**Nme3, Nucleoside diphosphate kinase, Rattus norvegicus [G3V816]**

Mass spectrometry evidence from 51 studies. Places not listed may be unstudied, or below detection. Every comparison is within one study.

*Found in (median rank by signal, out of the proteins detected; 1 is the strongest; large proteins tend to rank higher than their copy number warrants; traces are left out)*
- kidney tubules: #320 of 5900 (1 study)
- glomerulus: #460 of 6200 (1 study)
- spinal cord: #740 of 6700 (2 studies, 320 to 1200)
- INS-1E cells: #1100 of 10000 (1 study)
- cultured neuronal cells: #1000 of 6300 (1 study)
- kidney: #1100 of 6200 (4 studies, 910 to 1400)
- liver: #880 of 3600 (8 studies, middle half 740 to 1200)
- oligodendrocyte precursor cells: #1000 of 3400 (1 study)
- cerebral cortex: #1100 of 3900 (1 study)
- lung: #1800 of 7600 (2 studies, 1600 to 1900)
- primary hepatocytes: #1100 of 2200 (1 study)
- cerebellum molecular layer: #1700 of 5100 (1 study)
- nucleus accumbens: #1900 of 5900 (2 studies, 1000 to 2700)
- cochlea: #1100 of 2000 (1 study)
- hippocampus: #1700 of 4800 (7 studies, 1600 to 2700)
- INS-1 cells: #1800 of 5000 (1 study)
- medial amygdala: #1800 of 4500 (1 study)
- prostate: #1700 of 3900 (1 study)
- cerebellar white matter: #2000 of 4900 (1 study)
- submandibular gland: #2100 of 4700 (1 study)
- medial prefrontal cortex: #2100 of 4500 (1 study)
- left atrium: #2500 of 5600 (1 study)
- heart left ventricle: #1800 of 2800 (1 study)
- atrial cardiomyocytes: #2300 of 4400 (1 study)
- brain: #2100 of 3600 (4 studies, 1200 to 2200)
- R28 cells: #2300 of 4200 (1 study)
- left ventricle: #2600 of 5400 (1 study)
- frontal cortex: #2700 of 5800 (2 studies, 1800 to 3700)
- right atrium: #2700 of 5700 (1 study)
- heart: #2800 of 5500 (2 studies, 2700 to 2800)
- trigeminal ganglion: #2700 of 4800 (1 study)
- right ventricle: #2900 of 5300 (1 study)
- heart primordium: #3500 of 7200 (1 study)
- astrocytes: #2600 of 3700 (1 study)
- testis: #3400 of 5600 (1 study)
- cortical neurons: #3200 of 4700 (1 study)
- neurointermediate lobe of pituitary: #4400 of 7400 (2 studies, 4300 to 4600)
- primitive heart tube: #4600 of 7100 (1 study)
- bone marrow mesenchymal stromal cells: #4800 of 7300 (1 study)

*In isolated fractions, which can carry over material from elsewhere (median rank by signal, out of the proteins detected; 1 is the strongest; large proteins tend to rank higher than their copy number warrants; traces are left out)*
- INS-1E cells, nucleus: #320 of 9300 (1 study)
- liver, microsomes: #660 of 5400 (1 study)
- INS-1E cells, membranes: #1300 of 9300 (1 study)

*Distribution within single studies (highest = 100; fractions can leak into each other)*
- kidney 100, lung 52, testis 24, skeletal muscle 20
- fractions of INS-1E cells: nucleus 100, whole 15, membranes 10, cytoplasm 3

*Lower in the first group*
- colonic epithelial cells isolated from male Wistar Munich rats; bile acid diet (1% w/w, 10 days) vs control diet: 1.4× (n=5)

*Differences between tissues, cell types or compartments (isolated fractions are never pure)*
- Rattus norvegicus INS-1E cells; cytoplasm vs total lysate: 5.7× lower (n=3)
- Rattus norvegicus INS-1E cells; membrane fraction vs total lysate: 1.7× lower (n=3)
- Rattus norvegicus INS-1E cells; nucleus vs total lysate: 6.3× higher (n=3)
- Rattus norvegicus; tubules vs glomeruli, after ex vivo perifusion: 2× higher (n=3)
- Rattus norvegicus; lung vs kidney: 2× lower (n=4)
- Rattus norvegicus; leg muscle vs kidney: 4.7× lower (n=4)
- Rattus norvegicus; testis vs kidney: 4× lower (n=4)
- Rattus norvegicus; testis vs liver: 3× lower (n=3)